**Mus musculus Fhdc1 FH2 domain-containing protein 1 [Q3ULZ2]**

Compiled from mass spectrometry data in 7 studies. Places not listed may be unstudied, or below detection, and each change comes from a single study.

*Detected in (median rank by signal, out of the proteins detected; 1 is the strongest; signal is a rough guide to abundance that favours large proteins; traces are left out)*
lung fibroblasts | no. 3900 of 7100 (1 study)
pancreatic cancer cells | no. 4800 of 7100 (1 study)
embryonic fibroblasts | no. 5300 of 7900 (2 studies, 4700 to 5900)
MIN6 cells | no. 5600 of 8300 (1 study)

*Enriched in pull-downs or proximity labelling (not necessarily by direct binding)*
APEX2-CDK3 proximity labeling vs control AAV, in biotin-phenol proximity-labeled streptavidin pull-downs from AAV-infected primary mouse cortical neurons: quantified only in APEX2-CDK3 (n=3)

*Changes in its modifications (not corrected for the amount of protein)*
S487 phosphorylation (Q3ULZ2): HBSS starvation (1 h) vs fed DMEM, in ULK1-re-expressing cells, in ULK1/ULK2 double knockout mouse embryonic fibroblasts: 1.7x lower (n=5)
S681 phosphorylation (Q3ULZ2): HBSS starvation (1 h) vs fed DMEM, in ULK1-re-expressing cells, in ULK1/ULK2 double knockout mouse embryonic fibroblasts: 2.2x lower (n=5)